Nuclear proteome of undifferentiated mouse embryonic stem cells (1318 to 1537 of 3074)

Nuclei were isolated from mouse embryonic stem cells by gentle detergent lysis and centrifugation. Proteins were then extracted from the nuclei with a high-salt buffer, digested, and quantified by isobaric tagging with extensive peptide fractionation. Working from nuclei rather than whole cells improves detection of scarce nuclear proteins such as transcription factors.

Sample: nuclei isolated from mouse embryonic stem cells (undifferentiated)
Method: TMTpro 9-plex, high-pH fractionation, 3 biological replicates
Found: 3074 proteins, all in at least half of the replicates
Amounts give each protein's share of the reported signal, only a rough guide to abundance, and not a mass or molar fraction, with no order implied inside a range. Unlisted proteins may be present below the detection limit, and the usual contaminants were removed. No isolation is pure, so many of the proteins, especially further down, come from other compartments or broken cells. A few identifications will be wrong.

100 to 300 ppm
Actr5
Actr8 | usual location: nucleus and chromosome
Arid3a | usual location: nucleus and cytoplasm
Arpc3 | usual location: cytoplasm and cytoskeleton
Atpif1
Brwd1 | usual location: cytoplasm and nucleus
Ccnb1 | usual location: cytoplasm and nucleus
Cd2bp2
Cdv3 | usual location: cytoplasm
Cggbp1 | usual location: nucleus
Chd2 | usual location: nucleus
Cmss1
Cxxc5 | usual location: nucleus and cytoplasm
Dbt | usual location: mitochondrion
Dcp1a | usual location: cytoplasm and p-body
Edc4
Eif1 | usual location: cytoplasm
Eif3c | usual location: cytoplasm
Eif3h | usual location: cytoplasm
Eif3j2 | usual location: cytoplasm
Ep300 | usual location: cytoplasm and nucleus
Exosc9 | usual location: cytoplasm and nucleus
Fkbp8 | usual location: mitochondrion
Foxk2 | usual location: nucleus and cytoplasm
Gbx2 | usual location: nucleus
Gm21992
Gpatch4
Gpi | usual location: cytoplasm and secreted
Gtse1 | usual location: cytoplasm and cytoskeleton
H2ac21 | usual location: nucleus and chromosome
H2ac25 | usual location: nucleus and chromosome
Hdgfl3 | usual location: nucleus
Hmgb3 | usual location: nucleus and chromosome
Immt | usual location: mitochondrion
Jund | usual location: nucleus
Kif13b
L3mbtl2
Nfatc2ip | usual location: nucleus and cytoplasm
Nosip | usual location: cytoplasm and nucleus
Nrf1
Nsmce3 | usual location: cytoplasm and nucleus
Pdlim5 | usual location: postsynaptic density and presynapse
Phax
Phf10 | usual location: nucleus
Pmpca | usual location: mitochondrion
Polr1b | usual location: nucleus and nucleolus
Polr2e | usual location: nucleus and nucleolus
Polr2k
Ppie | usual location: nucleus
Ppil4 | usual location: nucleus
Psmd8
Ptma | usual location: nucleus
Pura | usual location: nucleus
Rmi1 | usual location: nucleus
Rnmt | usual location: nucleus
Samd1 | usual location: nucleus and chromosome
Sdad1
Snx2 | usual location: early endosome membrane and cell projection
Sod1 | usual location: cytoplasm and nucleus
Sp1
Sugt1 | usual location: cytoplasm and nucleus
Taf7 | usual location: nucleus
Taf9 | usual location: nucleus
Tagln2
Tars1 | usual location: cytoplasm
Terf2ip | usual location: nucleus and cytoplasm
Tlk2 | usual location: nucleus and nucleoplasm
Tma7
Tomm34 | usual location: cytoplasm and mitochondrion
Ubfd1
Use1
Vars1
Vasp | usual location: cytoplasm and cytoskeleton
Zcchc9 | usual location: nucleus and nucleolus
Znf318 | usual location: nucleus
Znf865 | usual location: nucleus

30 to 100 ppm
Abi1 | usual location: cytoplasm and nucleus
Acot10 | usual location: mitochondrion
Afg3l2 | usual location: mitochondrion
Agps
Akr1b1 | usual location: cytoplasm
Alkbh5 | usual location: nucleus
Amot
Anapc2
Anapc4 | usual location: nucleus
Ap3b1 | usual location: cytoplasmic vesicle and clathrin-coated vesicle membrane
Arih1
Atf4 | usual location: nucleus and cytoplasm
Atf7ip | usual location: nucleus
Atp5po | usual location: mitochondrion
Basp1 | usual location: cell membrane and cell projection
Cabin1
Ccdc77
Cdk12 | usual location: nucleus
Cdk13 | usual location: nucleus
Cep55 | usual location: cytoplasm and cytoskeleton
Cep57
Chaf1b | usual location: nucleus and cytoplasm
Ckap4 | usual location: endoplasmic reticulum and cell membrane
Cnbp
Cox6c | usual location: mitochondrion
Cse1l | usual location: cytoplasm and nucleus
Csnk1a1 | usual location: cytoplasm and cytoskeleton
Cstf1 | usual location: nucleus
Cul1
Ddx31 | usual location: nucleus and nucleolus
Ddx6 | usual location: cytoplasm and p-body
Des | usual location: cytoplasm and myofibril
Dnaja3 | usual location: mitochondrion and cytoplasm
Dnajc10 | usual location: endoplasmic reticulum
Dnajc21 | usual location: cytoplasm and nucleus
Dnm2
Dnttip1 | usual location: nucleus
Dus3l
Ebna1bp2 | usual location: nucleus and nucleolus
Eif3d | usual location: cytoplasm
Erp29 | usual location: endoplasmic reticulum and melanosome
Ess2
Etaa1 | usual location: nucleus
Exosc7 | usual location: nucleus and nucleolus
Fam169a | usual location: nucleus
Fam50a | usual location: nucleus
Fam76b | usual location: nucleus
Fbxo42
Fxr2
Gart
Gm4340
Gnai1 | usual location: nucleus and cytoplasm
Got2 | usual location: mitochondrion and cell membrane
Grpel1 | usual location: mitochondrion
H2bc21 | usual location: nucleus and chromosome
Haus4 | usual location: cytoplasm and cytoskeleton
Hmgxb4
Hnrnph2 | usual location: nucleus and nucleoplasm
Hnrnph3
Hp1bp3 | usual location: nucleus and chromosome
Hyou1 | usual location: endoplasmic reticulum
Igf2bp2 | usual location: nucleus and cytoplasm
Ints12 | usual location: nucleus
Kdm6a | usual location: nucleus
Kpna1 | usual location: cytoplasm and nucleus
Krt7
Ldha
Lgals1 | usual location: secreted and extracellular space
Lsm4
Mafg | usual location: nucleus
Magi1
Mcph1 | usual location: cytoplasm and cytoskeleton
Msh3
Ncapd3 | usual location: nucleus
Ndc80 | usual location: nucleus and chromosome
Nom1 | usual location: nucleus and nucleolus
Nploc4 | usual location: cytoplasm and cytosol
Nsfl1c | usual location: nucleus and Golgi
Odf2 | usual location: cytoplasm and cytoskeleton
Orc3 | usual location: nucleus and chromosome
Pak2 | usual location: cytoplasm and nucleus
Palb2 | usual location: nucleus
Phf11 | usual location: nucleus
Pin4 | usual location: nucleus and nucleolus
Pitrm1 | usual location: mitochondrion
Pole | usual location: nucleus
Polr2f
Ppp2r1b
Prdm5 | usual location: nucleus
Prdx6
Prpf40b
Psmc4 | usual location: cytoplasm and nucleus
Psmd6
Psme3 | usual location: nucleus and cytoplasm
Pycr1 | usual location: mitochondrion
Pym1 | usual location: cytoplasm and nucleus
Splicing factor C9orf78 homolog (Q3TQI7) | usual location: nucleus and chromosome
Rai1 | usual location: cytoplasm and nucleus
Rbm12b1
Rbm5 | usual location: nucleus
Resf1 | usual location: nucleus
Riox1 | usual location: nucleus and nucleolus
Rpn1 | usual location: endoplasmic reticulum
Rps15 | usual location: cytoplasm
Rtf1 | usual location: nucleus and nucleoplasm
Scrib | usual location: cell membrane and cell junction
Seh1l | usual location: chromosome and centromere
Senp3 | usual location: nucleus and nucleolus
Septin1 | usual location: cytoplasm and cytoskeleton
Serp2 | usual location: membrane and endoplasmic reticulum
Ska2 | usual location: cytoplasm and cytoskeleton
Sox2 | usual location: nucleus and cytoplasm
Spout1 | usual location: cytoplasm and cytoskeleton
Srbd1
Srsf10
Stag2 | usual location: nucleus and chromosome
Stn1
Taf1
Taf11 | usual location: nucleus
Taldo1 | usual location: nucleus and cytoplasm
Tbrg1 | usual location: nucleus
Tfap2c
Tfeb | usual location: nucleus and cytoplasm
Tia1 | usual location: nucleus and cytoplasm
Ticrr | usual location: nucleus
Tln1 | usual location: cell projection and ruffle membrane
Tmsb4x | usual location: cytoplasm and cytoskeleton
Topbp1 | usual location: nucleus and chromosome
Tpm2 | usual location: cytoplasm and cytoskeleton
Vcl | usual location: cell membrane and cell junction
Wbp4 | usual location: nucleus
Wdr83
Xpo5 | usual location: nucleus and cytoplasm
Yars1 | usual location: cytoplasm and nucleus
Zbtb10
Zc3h4
Zfp219
Zfp280d
Zfp292 | usual location: nucleus
Zfp407
Zfp64
Zfp990
Zmynd11
Znf568 | usual location: nucleus